# MVD2, Diphosphomevalonate decarboxylase MVD2, peroxisomal, Arabidopsis thaliana

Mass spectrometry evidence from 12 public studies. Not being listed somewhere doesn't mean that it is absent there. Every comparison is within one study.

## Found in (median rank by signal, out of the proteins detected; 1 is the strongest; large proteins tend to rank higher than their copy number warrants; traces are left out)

root: no. 990 of 7600 (3 studies, 470 to 2900)
seedling: no. 3300 of 6000 (4 studies, 1600 to 4100)
cell suspension culture: no. 3000 of 4800 (1 study)
leaf: no. 2900 of 4300 (1 study)
seed: no. 4200 of 7800 (1 study)

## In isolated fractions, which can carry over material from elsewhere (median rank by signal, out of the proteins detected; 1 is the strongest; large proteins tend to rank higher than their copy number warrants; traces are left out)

cell suspension culture, soluble fraction: no. 1700 of 6000 (1 study)

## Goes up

Arabidopsis thaliana Col-0 plants; nitrogen starvation vs control with nitrogen: 2.5× (n=4)
Arabidopsis thaliana plants; nitrogen starvation vs control with nitrogen, in atg5 knockout: 3.9× (n=4)
Arabidopsis thaliana plants; nitrogen starvation vs control with nitrogen, in atg7 knockout: 7.1× (n=4)
Arabidopsis thaliana plants; nitrogen starvation vs control with nitrogen, in atg8 nine-gene mutant: 4.4× (n=4)

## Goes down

whole seedlings of Arabidopsis thaliana Col-0 grown 3 days in the dark; 72 h white light vs 0 h (etiolated): 1.6× (n=3)
whole seedlings of Arabidopsis thaliana Col-0 grown 3 days in the dark; 96 h white light vs 0 h (etiolated): 1.7× (n=3)